# Maml3 (Mastermind like transcriptional coactivator 3), Mus musculus [D4QGC2]

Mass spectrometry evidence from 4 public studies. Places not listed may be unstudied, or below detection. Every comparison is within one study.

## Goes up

FACS-sorted blood progenitor cells from mice | GATA-2 -77 enhancer mutant vs wild type | quantified only in -77 mutant (n=3)

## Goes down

primary cortical neurons cultured from E16.5 C57BL/6 mouse embryos | NMDA-induced chemical LTD vs untreated | 2.8-fold (n=4)

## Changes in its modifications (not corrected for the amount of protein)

S358 phosphorylation (D4QGC2): mouse Ba/F3 pro-B cells expressing JAK2 | ruxolitinib and EPO vs EPO alone, wild-type JAK2 | 1.7-fold higher (n=4)
T306 phosphorylation (E9Q6E8): mouse embryonic stem cells grown in SILAC medium | cisplatin (5 µM, 4 h) vs untreated | 290-fold lower (n=6)